Title: Blood plasma proteome of vehicle-treated mice [1-229 of 458]

Blood plasma was collected from mice that received only the vehicle. They were controls in a study testing BACE inhibitors, drugs developed against Alzheimer's disease that block the amyloid-generating protease BACE1 and, to varying degrees, its homolog BACE2. The plasma was digested without depletion of abundant proteins and measured by label-free data-independent acquisition.

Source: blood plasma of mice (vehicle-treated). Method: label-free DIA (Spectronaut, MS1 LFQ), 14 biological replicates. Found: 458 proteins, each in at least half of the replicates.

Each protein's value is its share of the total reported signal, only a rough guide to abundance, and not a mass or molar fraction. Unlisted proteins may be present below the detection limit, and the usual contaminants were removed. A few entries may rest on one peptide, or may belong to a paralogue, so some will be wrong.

rank	gene_or_accession	accession	description	amount (ppm)	found_in
1	Alb	P07724	Albumin	340000	14/14
2	Serpina1a	P07758	Alpha-1-antitrypsin 1-1	44000	14/14
3	Tf	Q921I1	Serotransferrin	41000	14/14
4	Hpx	Q91X72	Hemopexin	41000	14/14
5	Apoa1	Q00623	Apolipoprotein A-I	37000	14/14
6	Pzp	Q61838	Pregnancy zone protein	29000	14/14
7	Fgb	Q8K0E8	Fibrinogen beta chain	29000	14/14
8	Serpina3k	P07759	Serine protease inhibitor A3K	23000	14/14
9	Fgg	Q8VCM7	Fibrinogen gamma chain	21000	14/14
10	Serpina1e	Q00898	Alpha-1-antitrypsin 1-5	19000	14/14
11	Fga	E9PV24	Fibrinogen alpha chain	15000	14/14
12	Mug1	P28665	Murinoglobulin-1	15000	14/14
13	Ces1c	P23953	Carboxylesterase 1C	14000	14/14
14	Hba	P01942	Hemoglobin subunit alpha	12000	14/14
15	Serpina1d	Q00897	Alpha-1-antitrypsin 1-4	11000	14/14
16	Apoa4	P06728	Apolipoprotein A-IV	11000	14/14
17	Ahsg	P29699	Alpha-2-HS-glycoprotein	11000	14/14
18	Hbb-b1	P02088	Hemoglobin subunit beta-1	10000	14/14
19	C3	P01027	Complement C3	10000	14/14
20	Serpina1b	P22599	Alpha-1-antitrypsin 1-2	9800	14/14
21	Apoh	Q01339	Beta-2-glycoprotein 1	9300	14/14
22	Ighm	P01872	Immunoglobulin heavy constant mu	9000	14/14
23	Gc	P21614	Vitamin D-binding protein	8700	14/14
24	Kng1	O08677	Kininogen-1	8400	14/14
25	Clu	Q06890	Clusterin	6800	14/14
26	Vtn	P29788	Vitronectin	6400	14/14
27	Serpinc1	P32261	Antithrombin-III	6300	14/14
28	Serpinf2	Q61247	Alpha-2-antiplasmin	5600	14/14
29	Plg	P20918	Plasminogen	5600	14/14
30	Serpina3n	Q91WP6	Serine protease inhibitor A3N	4900	14/14
31	Apoe	P08226	Apolipoprotein E	4700	14/14
32	Cp	Q61147	Ceruloplasmin	4700	14/14
33	Gsn	P13020	Gelsolin	4600	14/14
34	Hp	Q61646	Haptoglobin	4600	14/14
35	Apoc1	P34928	Apolipoprotein C-I	4600	14/14
36	Cfh	P06909	Complement factor H	4600	14/14
37	P03987	P03987	Ig gamma-3 chain C region	4500	14/14
38	F2	P19221	Prothrombin	4200	14/14
39	Fn1	P11276	Fibronectin	4000	14/14
40	Apoc3	P33622	Apolipoprotein C-III	3800	14/14
41	Hrg	Q9ESB3	Histidine-rich glycoprotein	3800	14/14
42	Ighg1	P01868	Ig gamma-1 chain C region secreted form	3800	14/14
43	Itih4	A6X935	Inter alpha-trypsin inhibitor, heavy chain 4	3700	14/14
44	Orm1	Q60590	Alpha-1-acid glycoprotein 1	3700	14/14
45	H2-Q10	P01898	H-2 class I histocompatibility antigen, Q10 alpha chain	3100	14/14
46	Fetub	Q9QXC1	Fetuin-B	3000	14/14
47	Ighg2b	P01867	Immunoglobulin heavy constant gamma 2B	3000	14/14
48	Itih2	Q61703	Inter-alpha-trypsin inhibitor heavy chain H2	2900	14/14
49	Cfb	P04186	Complement factor B	2800	14/14
50	Apoa2	P09813	Apolipoprotein A-II	2800	14/14
51	C4bpa	P08607	C4b-binding protein	2600	14/14
52	Inhca	Q9DBD0	Inhibitor of carbonic anhydrase	2600	14/14
53	Klkb1	P26262	Plasma kallikrein	2400	14/14
54	Serping1	P97290	Plasma protease C1 inhibitor	2400	14/14
55	C5	P06684	Complement C5	2400	14/14
56	Cfi	Q61129	Complement factor I	2400	14/14
57	C8a	Q8K182	Complement component C8 alpha chain	2300	14/14
58	Mup17	B5X0G2	Major urinary protein 17	2000	14/14
59	Ttr	P07309	Transthyretin	2000	14/14
60	Pon1	P52430	Serum paraoxonase/arylesterase 1	2000	14/14
61	C8g	Q8VCG4	Complement component C8 gamma chain	2000	14/14
62	Itih3	Q61704	Inter-alpha-trypsin inhibitor heavy chain H3	2000	14/14
63	Itih1	Q61702	Inter-alpha-trypsin inhibitor heavy chain H1	1900	14/14
64	C8b	Q8BH35	Complement component C8 beta chain	1700	14/14
65	Rbp4	Q00724	Retinol-binding protein 4	1700	14/14
66	Apod	P51910	Apolipoprotein D	1700	14/14
67	Gpx3	P46412	Glutathione peroxidase 3	1600	14/14
68	Cfd	P03953	Complement factor D	1600	14/14
69	Saa4	P31532	Serum amyloid A-4 protein	1500	14/14
70	Cpn2	Q9DBB9	Carboxypeptidase N subunit 2	1500	14/14
71	C4b	P01029	Complement C4-B	1500	14/14
72	Afm	O89020	Afamin	1400	14/14
73	Ambp	Q07456	Protein AMBP	1400	14/14
74	Gpld1	O70362	Phosphatidylinositol-glycan-specific phospholipase D	1400	14/14
75	P06330	P06330	Ig heavy chain V region AC38 205.12	1200	14/14
76	Apom	Q9Z1R3	Apolipoprotein M	1200	14/14
77	Cpn1	Q9JJN5	Carboxypeptidase N catalytic chain	1200	14/14
78	Igkc	P01837	Immunoglobulin kappa constant	1100	14/14
79	Lum	P51885	Lumican	1100	14/14
80	C9	P06683	Complement component C9	1100	14/14
81	Azgp1	Q64726	Zinc-alpha-2-glycoprotein	1100	14/14
82	Adipoq	Q60994	Adiponectin	1100	14/14
83	F12	Q80YC5	Coagulation factor XII	1100	14/14
84	Lifr	P42703	Leukemia inhibitory factor receptor	1000	14/14
85	Serpind1	P49182	Heparin cofactor 2	1000	14/14
86	Serpina6	Q06770	Corticosteroid-binding globulin	920	14/14
87	F10	O88947	Coagulation factor X	890	14/14
88	Il1rap	Q61730	Interleukin-1 receptor accessory protein	810	14/14
89	Cd5l	Q9QWK4	CD5 antigen-like	810	14/14
90	Agt	P11859	Angiotensinogen	810	14/14
91	Crp	P14847	C-reactive protein	770	14/14
92	Cfp	P11680	Properdin	770	14/14
93	Mbl1	P39039	Mannose-binding protein A	770	14/14
94	P01864	P01864	Ig gamma-2A chain C region secreted form	770	14/14
95	Jchain	P01592	Immunoglobulin J chain	760	14/14
96	Qsox1	Q8BND5	Sulfhydryl oxidase 1	720	14/14
97	Klhl23	Q6GQU2	Kelch-like protein 23	720	14/14
98	Hydin	Q80W93	Hydrocephalus-inducing protein	700	14/14
99	P01644	P01644	Ig kappa chain V-V region HP R16.7	690	14/14
100	Cpb2	Q9JHH6	Carboxypeptidase B2	630	14/14
101	Serpina3m	Q03734	Serine protease inhibitor A3M	630	14/14
102	Pglyrp2	Q8VCS0	N-acetylmuramoyl-L-alanine amidase	620	14/14
103	P01728	P01728	Immunoglobulin lambda variable 2	620	14/14
104	P01631	P01631	Ig kappa chain V-II region 26-10	610	14/14
105	Saa1	P05366	Serum amyloid A-1 protein	610	14/14
106	Apob	E9Q414	Apolipoprotein B-100	610	14/14
107	P01843	P01843	Ig lambda-1 chain C region	600	14/14
108	C1s1	Q8CG14	Complement C1s-1 subcomponent	590	14/14
109	P01723	P01723	Ig lambda-1 chain V region	580	14/14
110	Lcat	P16301	Phosphatidylcholine-sterol acyltransferase	580	14/14
111	Mbl2	P41317	Mannose-binding protein C	530	14/14
112	Ca2	P00920	Carbonic anhydrase 2	520	14/14
113	Igkv5-48	P01642	Immunoglobulin kappa variable 5-48	510	14/14
114	Selenop	P70274	Selenoprotein P	510	14/14
115	Mup2	P11589	Major urinary protein 2	510	14/14
116	Proz	Q9CQW3	Vitamin K-dependent protein Z	480	14/14
117	P01878	P01878	Ig alpha chain C region	480	14/14
118	Serpina10	Q8R121	Protein Z-dependent protease inhibitor	470	14/14
119	P01636	P01636	Ig kappa chain V-V region MOPC 149	470	14/14
120	Mup20	Q5FW60	Major urinary protein 20	460	14/14
121	Pvalb	P32848	Parvalbumin alpha	440	14/14
122	Pltp	P55065	Phospholipid transfer protein	420	14/14
123	Ecm1	Q61508	Extracellular matrix protein 1	420	14/14
124	P01647	P01647	Ig kappa chain V-V region HP 124E1	420	14/14
125	P01804	P01804	Ig heavy chain V-III region HPC76	420	14/14
126	C1qb	P14106	Complement C1q subcomponent subunit B	420	14/14
127	Iglc2	P01844	Ig lambda-2 chain C region	410	14/14
128	C1qc	Q02105	Complement C1q subcomponent subunit C	410	14/14
129	P01654	P01654	Ig kappa chain V-III region PC 2880/PC 1229	410	14/14
130	Pnp	P23492	Purine nucleoside phosphorylase	400	14/14
131	P01806	P01806	Ig heavy chain V region 441	400	14/14
132	Mup3	P04939	Major urinary protein 3	400	14/14
133	F13a1	Q8BH61	Coagulation factor XIII A chain	380	14/14
134	Serpina1c	Q00896	Alpha-1-antitrypsin 1-3	370	14/14
135	P01638	P01638	Ig kappa chain V-V region L6	360	14/14
136	Actg1	P63260	Actin, cytoplasmic 2	360	14/14
137	Ighv1-62-3	P01754	Ig heavy chain V region 1-62-3	350	14/14
138	Igkv6-17	P01633	Immunoglobulin kappa chain variable 6-17	350	14/14
139	P18528	P18528	Ig heavy chain V region 6.96	350	14/14
140	Hgfac	Q9R098	Hepatocyte growth factor activator serine protease	350	14/14
141	Orm2	P07361	Alpha-1-acid glycoprotein 2	340	14/14
142	Igkv9-120	P01639	Immunoglobulin kappa chain variable 9-120	340	14/14
143	Igkv12-41	P01635	Immunoglobulin kappa chain variable 12-41	330	14/14
144	Masp2	Q91WP0	Mannan-binding lectin serine protease 2	330	14/14
145	Pla2g7	Q60963	Platelet-activating factor acetylhydrolase	330	14/14
146	Masp1	P98064	Mannan-binding lectin serine protease 1	330	14/14
147	P01746	P01746	Ig heavy chain V region 93G7	320	14/14
148	P01643	P01643	Ig kappa chain V-V region MOPC 173	320	14/14
149	C1ra	Q8CG16	Complement C1r-A subcomponent	320	14/14
150	Fbln1	Q08879	Fibulin-1	300	14/14
151	P01674	P01674	Ig kappa chain V-III region PC 2154	290	14/14
152	P01783	P01783	Ig heavy chain V region MOPC 21	290	14/14
153	Ighv3-6	P18531	Ig heavy chain V region 3-6	280	14/14
154	P01786	P01786	Ig heavy chain V region MOPC 47A	280	14/14
155	Pdcd6	P12815	Programmed cell death protein 6	280	14/14
156	P03976	P03976	Ig kappa chain V-II region 17S29.1	270	14/14
157	P01665	P01665	Ig kappa chain V-III region PC 7043	270	14/14
158	Igfals	P70389	Insulin-like growth factor-binding protein complex acid labile subunit	260	14/14
159	P01630	P01630	Ig kappa chain V-II region 7S34.1	260	14/14
160	Csf1r	P09581	Macrophage colony-stimulating factor 1 receptor	260	14/14
161	Serpinf1	P97298	Pigment epithelium-derived factor	240	14/14
162	Habp2	Q8K0D2	Factor VII-activating protease	240	14/14
163	Spp2	Q8K1I3	Secreted phosphoprotein 24	240	14/14
164	C1qa	P98086	Complement C1q subcomponent subunit A	240	14/14
165	H2-D1	P14426	H-2 class I histocompatibility antigen, D-K alpha chain	230	14/14
166	P01798	P01798	Ig heavy chain V-III region E109	230	14/14
167	Tank	P70347	TRAF family member-associated NF-kappa-B activator	220	14/14
168	Hpse2	B2RY83	Inactive heparanase-2	210	14/14
169	F13b	Q07968	Coagulation factor XIII B chain	210	14/14
170	Pkm	P52480	Pyruvate kinase PKM	210	14/14
171	B2m	P01887	Beta-2-microglobulin	200	14/14
172	Bche	Q03311	Cholinesterase	200	14/14
173	Ctsb	P10605	Cathepsin B	190	14/14
174	Ifnar2	O35664	Interferon alpha/beta receptor 2	190	14/14
175	P01680	P01680	Ig kappa chain V-IV region S107B	180	14/14
176	P01675	P01675	Ig kappa chain V-VI region XRPC 44	180	14/14
177	Proc	P33587	Vitamin K-dependent protein C	180	14/14
178	Tcn2	O88968	Transcobalamin-2	170	14/14
179	Clec3b	P43025	Tetranectin	170	14/14
180	F5	O88783	Coagulation factor V	160	14/14
181	C2	P21180	Complement C2	160	14/14
182	P04940	P04940	Ig kappa chain V-VI region NQ2-17.4.1	160	14/14
183	P01787	P01787	Ig heavy chain V regions TEPC 15/S107/HPCM1/HPCM2/HPCM3	160	14/14
184	Nfasc	Q810U3	Neurofascin	150	14/14
185	P04945	P04945	Ig kappa chain V-VI region NQ2-6.1	150	14/14
186	Fam83g	Q5SWY7	Protein FAM83G	150	14/14
187	Gp1ba	O35930	Platelet glycoprotein Ib alpha chain	140	14/14
188	Ces2e	Q8BK48	Pyrethroid hydrolase Ces2e	140	14/14
189	Pi16	Q9ET66	Peptidase inhibitor 16	140	14/14
190	Serpina3c	P29621	Serine protease inhibitor A3C	130	14/14
191	Efemp1	Q8BPB5	EGF-containing fibulin-like extracellular matrix protein 1	130	14/14
192	Amy1	P00687	Alpha-amylase 1	130	14/14
193	Apcs	P12246	Serum amyloid P-component	130	14/14
194	Sod3	O09164	Extracellular superoxide dismutase [Cu-Zn]	130	14/14
195	Serpina7	P61939	Thyroxine-binding globulin	130	14/14
196	Igh-VJ558	P01758	Ig heavy chain V region 108A	130	14/14
197	F9	P16294	Coagulation factor IX	120	14/14
198	Cela2a	P05208	Chymotrypsin-like elastase family member 2A	120	14/14
199	Tmsb4x	P20065	Thymosin beta-4	120	14/14
200	P01750	P01750	Ig heavy chain V region 102	120	14/14
201	Mst1	P26928	Hepatocyte growth factor-like protein	120	14/14
202	P01662	P01662	Ig kappa chain V-III region ABPC 22/PC 9245	110	14/14
203	Fcn1	O70165	Ficolin-1	110	14/14
204	C1s2	Q8CFG8	Complement C1s-1 subcomponent	110	14/14
205	Nt5dc3	Q3UHB1	5'-nucleotidase domain-containing protein 3	110	14/14
206	Prdx2	Q61171	Peroxiredoxin-2	110	14/14
207	Mug2	P28666	Murinoglobulin-2	110	14/14
208	Btd	Q8CIF4	Biotinidase	110	14/14
209	Cpq	Q9WVJ3	Carboxypeptidase Q	110	14/14
210	P01725	P01725	Ig lambda-1 chain V region S178	100	14/14
211	Tfrc	Q62351	Transferrin receptor protein 1	99	14/14
212	Mb	P04247	Myoglobin	94	14/14
213	Thbs4	Q9Z1T2	Thrombospondin-4	91	14/14
214	Lbp	Q61805	Lipopolysaccharide-binding protein	91	14/14
215	P01670	P01670	Ig kappa chain V-III region PC 6684	87	14/14
216	Col1a1	P11087	Collagen alpha-1(I) chain	86	14/14
217	Pros1	Q08761	Vitamin K-dependent protein S	86	14/14
218	Cox17	P56394	Cytochrome c oxidase copper chaperone	85	13/14
219	Dbi	P31786	Acyl-CoA-binding protein	84	13/14
220	Igf1	P05017	Insulin-like growth factor 1	83	14/14
221	Thbs1	P35441	Thrombospondin-1	78	14/14
222	Ace	P09470	Angiotensin-converting enzyme	77	14/14
223	Igkv7-33	P01632	Ig kappa chain V-I region S107A	77	14/14
224	Vcam1	P29533	Vascular cell adhesion protein 1	75	14/14
225	Grn	P28798	Progranulin	75	14/14
226	Psap	Q61207	Prosaposin	74	14/14
227	Man2b1	O09159	Lysosomal alpha-mannosidase	73	14/14
228	Ctse	P70269	Cathepsin E	72	14/14
229	Mup1	P11588	Major urinary protein 1	70	14/14

The top of the list is classic liver-secreted plasma protein: albumin, several alpha-1-antitrypsin paralogs (a family expanded in mice), transferrin, hemopexin, apolipoproteins, fibrinogen chains and the protease inhibitors Pzp and murinoglobulin. Hemoglobin subunits rank fairly high and probably reflect red-cell lysis during blood collection. The secreted class I molecule H2-Q10 is known to circulate in mouse blood. Values are percentage shares of the total signal, not absolute amounts.